**Vajk4 (LD27203p) in Drosophila melanogaster**

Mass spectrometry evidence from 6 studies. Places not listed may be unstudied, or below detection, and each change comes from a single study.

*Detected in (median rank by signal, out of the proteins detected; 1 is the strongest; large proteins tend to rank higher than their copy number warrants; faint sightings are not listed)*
- head | rank 640 of 5300 (3 studies, 200 to 850)
- flight muscle | rank 820 of 2200 (1 study)

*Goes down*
- salm knockdown vs wild type, in indirect flight muscles of adult Drosophila melanogaster: 4.3-fold (n=2)

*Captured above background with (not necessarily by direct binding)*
- Sickie co-immunoprecipitation vs mCherry control, in co-immunoprecipitates from Drosophila melanogaster tissue: quantified only in Sickie pull-down (n=3)

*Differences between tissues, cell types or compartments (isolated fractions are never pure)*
- jump muscle vs flight muscle, in Drosophila melanogaster: 8.7-fold lower (n=2)